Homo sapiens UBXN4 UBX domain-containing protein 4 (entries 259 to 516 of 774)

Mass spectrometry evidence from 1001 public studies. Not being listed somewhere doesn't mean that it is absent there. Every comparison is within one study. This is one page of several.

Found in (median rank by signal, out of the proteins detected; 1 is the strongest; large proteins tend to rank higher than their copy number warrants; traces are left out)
* hTERT RPE-1 cells	no. 2500 of 7800 (2 studies, 2300 to 2700)
* prostate cancer cells	no. 2600 of 8400 (2 studies, 2200 to 3000)
* air-liquid interface bronchial epithelial cultures (Homo sapiens with Rhinovirus C)	no. 1200 of 1900 (1 study)
* pericytes (Homo sapiens with Human immunodeficiency virus 1 with Severe acute respiratory syndrome coronavirus 2)	no. 2300 of 6500 (1 study)
* Jurkat cells	no. 2400 of 6800 (11 studies, middle half 2100 to 3700)
* AML cells	no. 2200 of 6000 (3 studies, 1500 to 4200)
* OPM-2 cells	no. 2600 of 8100 (1 study)
* NCI-H1568 cells	no. 2400 of 7200 (1 study)
* PNT1A cells	no. 2100 of 5300 (1 study)
* SK-OV-3 cells	no. 1900 of 4400 (4 studies, 1200 to 2300)
* kidney endothelial cells	no. 2600 of 8500 (1 study)
* placenta barrier model	no. 2400 of 7000 (1 study)
* EGI-1 cells	no. 2200 of 5800 (1 study)
* HT-1080 cells	no. 2300 of 6600 (4 studies, 1900 to 2900)
* granulosa cells	no. 1800 of 4000 (4 studies, 960 to 2200)
* aortic smooth muscle cells	no. 2100 of 5300 (1 study)
* H226 cells	no. 1600 of 3100 (1 study)
* colorectal cancer organoids	no. 2300 of 6200 (3 studies, 530 to 2400)
* MCF7 and T47D cells	no. 2500 of 7400 (1 study)
* pancreatic duct-like organoids	no. 2100 of 5200 (2 studies, 2000 to 2100)
* kidney	no. 2100 of 5200 (2 studies, 2000 to 2200)
* DLD-1 cells	no. 2200 of 5600 (6 studies, 1900 to 3200)
* ML-2 cells	no. 2200 of 5800 (1 study)
* MelJuSo cells	no. 2400 of 6700 (1 study)
* U937 cells	no. 2200 of 5800 (5 studies, 1300 to 2300)
* HEK293 cells	no. 2400 of 6600 (39 studies, middle half 1800 to 3100)
* lung endothelial cells	no. 2700 of 8500 (1 study)
* Caco-2 cells	no. 2000 of 4900 (6 studies, 1300 to 4300)
* Huh7 cells (Homo sapiens with Dengue virus)	no. 1300 of 1800 (1 study)
* A549 cells (Homo sapiens with Influenza B virus)	no. 2100 of 5300 (1 study)
* AMO-1 cells	no. 2100 of 5300 (1 study)
* MCF7-TR cells	no. 1600 of 3100 (1 study)
* hepatic progenitor cells	no. 1700 of 3400 (1 study)
* H1299 cells	no. 2500 of 7300 (3 studies, 2100 to 3600)
* A549 cells (Homo sapiens with Severe acute respiratory syndrome coronavirus 2)	no. 2000 of 4500 (3 studies, 1800 to 2500)
* BJ-5ta cells	no. 2400 of 6400 (1 study)
* BT-549 cells	no. 2500 of 7000 (3 studies, 2300 to 3200)
* Tig120 fibroblasts	no. 1700 of 3500 (1 study)
* SKOV3-IP1 cells	no. 2300 of 6300 (1 study)
* MM.1S cells	no. 2200 of 5600 (8 studies, middle half 1600 to 2700)
* IGROV1 cells	no. 2100 of 5200 (1 study)
* synovial fibroblasts	no. 2300 of 6000 (1 study)
* monocytes	no. 1700 of 3400 (2 studies, 1500 to 2000)
* PSN1 cells	no. 2800 of 8900 (1 study)
* colon organoids	no. 2200 of 5400 (2 studies, 1800 to 2600)
* A549 cells (Homo sapiens with Human adenovirus C serotype 5)	no. 2200 of 5600 (1 study)
* cultured breast cell line	no. 2500 of 6900 (1 study)
* HCT116 cells	no. 2300 of 6000 (25 studies, middle half 1900 to 2900)
* SW480 cells	no. 2500 of 7200 (6 studies, 750 to 3100)
* HFFF2 cells	no. 2500 of 6700 (1 study)
* lentoid bodies	no. 2800 of 8700 (1 study)
* EOL-1 cells	no. 2300 of 5900 (1 study)
* endothelial colony forming cells	no. 2800 of 8300 (1 study)
* PLB-985 cells	no. 2300 of 5900 (1 study)
* A549 cells (Homo sapiens with Influenza A virus)	no. 2500 of 7100 (4 studies, 2100 to 5300)
* K562 cells	no. 2400 of 6200 (19 studies, middle half 2100 to 3400)
* CuFi-5 cells	no. 1800 of 3700 (1 study)
* midbrain organoids	no. 2400 of 6300 (1 study)
* kidney cortex	no. 2100 of 4600 (2 studies, 2000 to 2100)
* NUGC cells	no. 1400 of 2200 (1 study)
* KGN cells	no. 2100 of 4600 (2 studies, 1700 to 2500)
* cardiac endothelial cells	no. 2800 of 8400 (1 study)
* MKN cells	no. 1400 of 2200 (1 study)
* induced pluripotent stem cells	no. 2700 of 7700 (15 studies, middle half 1700 to 3200)
* KG-1 cells	no. 2400 of 6000 (1 study)
* ME-1 cells	no. 2300 of 5800 (1 study)
* leukemic stem/progenitor cells	no. 2700 of 7800 (1 study)
* MCF-7 cells	no. 2100 of 4700 (27 studies, middle half 1700 to 2700)
* skin mast cells	no. 1700 of 2900 (1 study)
* A549 cells	no. 2500 of 6500 (24 studies, middle half 2100 to 3200)
* lung	no. 2100 of 4700 (7 studies, 1100 to 3500)
* iPSC-derived cardiomyocyte differentiation culture	no. 2000 of 4400 (1 study)
* A549-ACE2 cells	no. 2300 of 5400 (2 studies, 1200 to 3400)
* U251 cells	no. 2300 of 5400 (3 studies, 1600 to 5000)
* CFPAC-1 cells	no. 1500 of 2300 (1 study)
* PL-21 cells	no. 2400 of 5700 (1 study)
* LNCaP cells	no. 2400 of 6100 (6 studies, 660 to 4100)
* SK-N-SH cells (Homo sapiens with Severe acute respiratory syndrome coronavirus 2)	no. 2100 of 4600 (1 study)
* 3D bone model	no. 1800 of 3300 (1 study)
* cerebral cortex	no. 2500 of 6200 (2 studies, 2300 to 2600)
* breast tumor	no. 2100 of 4600 (3 studies, 1700 to 2900)
* osteoblasts	no. 2600 of 7100 (1 study)
* pancreatic cancer cell lines	no. 1900 of 3500 (1 study)
* MDA-MB-231 cells	no. 2200 of 4800 (30 studies, middle half 1800 to 2500)
* neural progenitor cells	no. 2700 of 7300 (3 studies, 1300 to 3100)
* SK-N-SH cells	no. 1800 of 3300 (1 study)
* PC-3 cells	no. 2600 of 6900 (7 studies, 910 to 3300)
* jejunal mucosa	no. 2500 of 6400 (1 study)
* peripheral blood leukemia cells	no. 2400 of 5600 (3 studies, 2100 to 2600)
* HFFF-TERT fibroblasts (Homo sapiens with human cytomegalovirus)	no. 2400 of 5800 (1 study)
* SCC61 cells	no. 1800 of 3300 (1 study)
* WPMY-1 cells	no. 1700 of 3100 (1 study)
* DU145 cells	no. 2500 of 6200 (2 studies, 2200 to 2700)
* SW620 cells	no. 2600 of 6500 (3 studies, 1700 to 2800)
* SK-N-SH cells (Homo sapiens with Japanese encephalitis virus)	no. 1800 of 3200 (1 study)
* femoral artery	no. 1900 of 3600 (1 study)
* LS180 cells	no. 3300 of 11000 (1 study)
* breast	no. 2600 of 6600 (2 studies, 1500 to 3600)
* brain	no. 2300 of 5100 (3 studies, 1100 to 3300)
* epidermal keratinocytes	no. 1900 of 3400 (2 studies, 1600 to 2100)
* A2780 cells	no. 2500 of 6300 (2 studies, 2400 to 2600)
* colon	no. 2100 of 4400 (3 studies, 1500 to 2300)
* brown adipocytes	no. 1800 of 3100 (1 study)
* iPSC-derived cortical neurons	no. 2400 of 5500 (2 studies, 1900 to 2800)
* bone marrow mesenchymal progenitor cells	no. 1900 of 3500 (1 study)
* Huh1 cells	no. 2500 of 5900 (2 studies, 2000 to 2900)
* T cells	no. 2000 of 4100 (4 studies, 1300 to 3000)
* HFFF-TERT fibroblasts (Homo sapiens with Human betaherpesvirus 5)	no. 2700 of 7000 (2 studies, 2400 to 3000)
* cerebral organoids	no. 2500 of 6100 (7 studies, 1900 to 3900)
* cardiac fibroblasts	no. 1800 of 3200 (2 studies, 1700 to 2000)
* adipose tissue mast cells	no. 1800 of 3000 (1 study)
* THP-1 cells	no. 2500 of 6100 (10 studies, middle half 2100 to 2800)
* CD34+ bone marrow cells	no. 2100 of 4100 (1 study)
* bone marrow mesenchymal stromal cells	no. 2300 of 4800 (2 studies, 2100 to 2400)
* HEK293 Flp-In cells	no. 3000 of 8400 (1 study)
* SaOS-2 cells	no. 2400 of 5400 (2 studies, 2100 to 2600)
* pancreatic tumor	no. 2900 of 8200 (2 studies, 2100 to 3800)
* MOLT-4 cells	no. 2400 of 5600 (2 studies, 2400 to 2500)
* GP2d cells	no. 2600 of 6200 (1 study)
* chronic lymphocytic leukemia cells	no. 2100 of 4000 (2 studies, 1600 to 2600)
* foreskin fibroblasts	no. 2300 of 5100 (2 studies, 1900 to 2800)
* THP-1 cells (Homo sapiens with Mycobacterium marinum)	no. 1800 of 3100 (1 study)
* pancreatic stellate cells	no. 2100 of 4200 (1 study)
* spleen	no. 1900 of 3200 (1 study)
* heart left ventricle	no. 2700 of 6800 (2 studies, 2500 to 2900)
* monocyte-derived mature dendritic cells (Homo sapiens with Human alphaherpesvirus 2)	no. 2000 of 3900 (1 study)
* SGBS preadipocytes	no. 1700 of 2600 (1 study)
* iPSC-derived neuronal cells	no. 2900 of 7600 (1 study)
* colorectal tumor	no. 2900 of 8000 (2 studies, 2600 to 3300)
* DKFZ-BT40 cells	no. 2500 of 5600 (1 study)
* KG-1a cells	no. 2500 of 6000 (1 study)
* pancreatic β-like cell spheroids	no. 1600 of 2400 (1 study)
* OMM2.3 cells	no. 1900 of 3300 (1 study)
* A1847 cells	no. 2200 of 4400 (1 study)
* SK-HEP-1 cells	no. 2000 of 3600 (1 study)
* melanoma	no. 2600 of 6100 (2 studies, 2500 to 2700)
* A375R cells	no. 2500 of 5600 (1 study)
* macrophages	no. 2100 of 3900 (1 study)
* HPAF-II cells	no. 1700 of 2700 (1 study)
* RPTEC/TERT1 cells	no. 2100 of 4000 (1 study)
* SK-N-SH cells (Homo sapiens with West Nile virus)	no. 1900 of 3200 (1 study)
* Ewing sarcoma cells	no. 2900 of 7300 (1 study)
* MV4-11 cells	no. 2700 of 6300 (6 studies, 1600 to 4000)
* patient-derived tumoroids	no. 2700 of 6600 (1 study)
* HEK293T cells	no. 2600 of 5800 (29 studies, middle half 2200 to 3500)
* LPS141 cells	no. 2700 of 6600 (1 study)
* SIG-M5 cells	no. 2600 of 5800 (1 study)
* muscle-tendon tissue	no. 1800 of 3000 (1 study)
* platelets	no. 2100 of 3800 (2 studies, 2000 to 2100)
* trophectoderm stem cells	no. 1800 of 3000 (1 study)
* thoracic aorta	no. 2800 of 6800 (1 study)
* OCI-AML5 cells	no. 2600 of 5900 (1 study)
* Caco-2 cells (Homo sapiens with Severe acute respiratory syndrome coronavirus 2)	no. 2400 of 5100 (4 studies, 1200 to 2600)
* HK-2 cells (Homo sapiens with Severe acute respiratory syndrome coronavirus 2)	no. 2200 of 4300 (1 study)
* mature monocyte-derived dendritic cells	no. 2100 of 3800 (1 study)
* right atrium	no. 2500 of 5200 (2 studies, 2000 to 2900)
* A375 cells	no. 2700 of 6400 (8 studies, middle half 2600 to 3300)
* iPSC-derived midbrain dopaminergic neurons	no. 2800 of 6800 (2 studies, 2300 to 3300)
* NB1 cells	no. 3100 of 8300 (2 studies, 2700 to 3500)
* C3A cells	no. 2000 of 3400 (1 study)
* brainstem organoids	no. 1900 of 3000 (1 study)
* myotubes	no. 2400 of 4800 (1 study)
* coronary artery smooth muscle cells	no. 2000 of 3600 (2 studies, 1700 to 2400)
* SCaBER cells	no. 2500 of 5400 (1 study)
* mesangial cells	no. 2800 of 6800 (1 study)
* KMS-34 cells	no. 2300 of 4700 (1 study)
* sonicate fluid	no. 1800 of 2700 (1 study)
* urothelial tumoroids	no. 2100 of 3800 (1 study)
* colon goblet cells	no. 2800 of 6800 (1 study)
* JJN-3 cells	no. 3100 of 8400 (1 study)
* SU-DIPGXIII cells	no. 1800 of 2600 (1 study)
* WaGa cells (Homo sapiens with Merkel cell polyomavirus)	no. 2200 of 4200 (1 study)
* brain organoids (Homo sapiens with Oropouche virus)	no. 2500 of 5200 (1 study)
* T24 cells	no. 2600 of 5700 (3 studies, 2000 to 3100)
* iPSC-derived astrocytes (Homo sapiens with JC polyomavirus)	no. 3000 of 7600 (1 study)
* OCI-AML2 cells	no. 2500 of 5200 (2 studies, 2300 to 2700)
* HFF-1 cells	no. 2500 of 5400 (3 studies, 2500 to 3000)
* KM12 cells	no. 2600 of 5500 (2 studies, 1600 to 3500)
* peripheral blood AML blasts	no. 2600 of 5500 (1 study)
* SF188 cells	no. 1800 of 2800 (1 study)
* hepatocyte spheroids	no. 2000 of 3200 (3 studies, 1500 to 2100)
* mature monocyte-derived dendritic cells (Homo sapiens with human herpesvirus 1)	no. 2100 of 3800 (1 study)
* internal thoracic artery endothelial cells	no. 1900 of 3000 (1 study)
* neutrophils	no. 2500 of 5000 (1 study)
* skin	no. 2100 of 3600 (6 studies, 920 to 3100)
* dorsolateral prefrontal cortex	no. 1900 of 2800 (1 study)
* colon submucosa/wall	no. 1900 of 3000 (1 study)
* DKFZ-BT66 cells	no. 2600 of 5700 (1 study)
* Huh7 xenograft tumor (Homo sapiens with Mus musculus)	no. 2300 of 4400 (1 study)
* OCI-Ly1 cells	no. 3100 of 7900 (1 study)
* iPSC-derived neurons	no. 3000 of 7400 (4 studies, 1100 to 3500)
* dental pulp stem cells	no. 2300 of 4400 (1 study)
* 1BR3-hTERT cells	no. 3000 of 7400 (1 study)
* colorectal adenoma	no. 2500 of 5200 (2 studies, 1700 to 3400)
* NB4 cells	no. 2500 of 4900 (2 studies)
* THP-1 macrophages	no. 2600 of 5500 (6 studies, 1600 to 3800)
* A549-hACE2 cells (Homo sapiens with Severe acute respiratory syndrome coronavirus 2)	no. 2900 of 6700 (1 study)
* adipose-derived stem cells	no. 2000 of 3100 (1 study)
* SQ20B cells	no. 2000 of 3200 (1 study)
* OECM-1 cells	no. 2900 of 6700 (1 study)
* RPE1 cells	no. 2400 of 4600 (3 studies, 1300 to 2400)
* LP-1 cells	no. 3200 of 8100 (1 study)
* MKL-1 cells (Homo sapiens with Merkel cell polyomavirus)	no. 2200 of 3900 (1 study)
* choroid plexus organoids	no. 2800 of 6300 (1 study)
* A549-hACE2 cells	no. 2900 of 6700 (1 study)
* Kasumi-1 cells	no. 2600 of 5200 (2 studies)
* HUVEC-CS cells	no. 2800 of 5900 (1 study)
* urinary bladder	no. 2400 of 4600 (1 study)
* paraganglioma	no. 2100 of 3500 (1 study)
* iPSC-derived cardioids	no. 2400 of 4600 (1 study)
* Ewing sarcoma xenograft tumors (Homo sapiens with Mus musculus)	no. 2700 of 5600 (1 study)
* stem cell-derived cardiomyocyte aggregates	no. 2300 of 4000 (1 study)
* LS1034 cells	no. 3200 of 7900 (1 study)
* kidney tubulointerstitium	no. 3000 of 6800 (1 study)
* U2OS cells	no. 2800 of 6000 (10 studies, middle half 2400 to 3300)
* HFF-1 cells (Homo sapiens with Human betaherpesvirus 5)	no. 2600 of 5100 (1 study)
* left ventricle	no. 2700 of 5600 (4 studies, 2000 to 3600)
* olfactory mucosa	no. 2100 of 3300 (1 study)
* urothelial tumor cells	no. 2200 of 3700 (1 study)
* iPSC-derived cardiac cells	no. 3000 of 6800 (1 study)
* iPS cells	no. 2400 of 4300 (3 studies, 2200 to 3500)
* ES-2 cells	no. 2600 of 4800 (1 study)
* OVSAHO cells	no. 2600 of 5000 (1 study)
* MOLM-13 cells	no. 2800 of 5800 (3 studies, 1500 to 3300)
* glioma stem cells	no. 3100 of 7000 (3 studies, 2100 to 3700)
* endothelial cells	no. 2400 of 4300 (1 study)
* pluripotent stem cell-derived neurons	no. 2400 of 4100 (1 study)
* HT-29 cells	no. 3400 of 8300 (4 studies, 2200 to 4800)
* SW480 and SW620 cells	no. 2300 of 3700 (1 study)
* peripheral blood leukocytes	no. 2400 of 4100 (1 study)
* monocyte-derived mature dendritic cells (Homo sapiens with Human alphaherpesvirus 1)	no. 2300 of 3900 (1 study)
* low-density neutrophils	no. 2100 of 3100 (1 study)
* HAP1 cells	no. 3100 of 7100 (11 studies, middle half 2200 to 3400)
* premotor cortex	no. 2300 of 3700 (1 study)
* cartilage chondrocytes	no. 2100 of 3100 (1 study)
* HFFF2 cells (Homo sapiens with Human betaherpesvirus 5)	no. 3100 of 6800 (1 study)
* memory T cells	no. 2800 of 5500 (1 study)
* NT2-D1 cells	no. 2600 of 4800 (1 study)
* SK-N-BE(2) cells	no. 3100 of 6600 (2 studies, 2900 to 3200)
* craniopharyngioma	no. 2300 of 3600 (1 study)
* UT-7 cells	no. 2900 of 5900 (1 study)
* HEK293T cells (Homo sapiens with Severe acute respiratory syndrome coronavirus 2)	no. 2700 of 5200 (1 study)
* osteosarcoma cells	no. 3200 of 7100 (1 study)
* SCC13 cells	no. 2500 of 4400 (1 study)
* NIH:OVCAR-3 cells	no. 2700 of 4900 (1 study)
* cortical organoids	no. 2600 of 4900 (4 studies, 1600 to 3800)
* Panc-1 cells	no. 3100 of 6600 (5 studies, 2200 to 3400)
* KBM-7 cells	no. 3300 of 7500 (1 study)
* KARPAS-45 cells	no. 2200 of 3400 (1 study)
* aortic valve	no. 2400 of 3800 (1 study)
* prostate cancer organoids	no. 3200 of 7100 (1 study)
* RS4;11 cells	no. 2900 of 5800 (1 study)
* giant cell tumor of bone cells	no. 3200 of 7000 (1 study)
* GAMG cells	no. 3200 of 7000 (2 studies, 2800 to 3600)
* iPSC-derived cardiomyocytes	no. 3100 of 6200 (5 studies, 2100 to 4300)
* high-grade glioma	no. 2600 of 4600 (1 study)
* OCI-AML3 cells	no. 2600 of 4300 (3 studies, 1800 to 3000)
* ileum	no. 2300 of 3500 (1 study)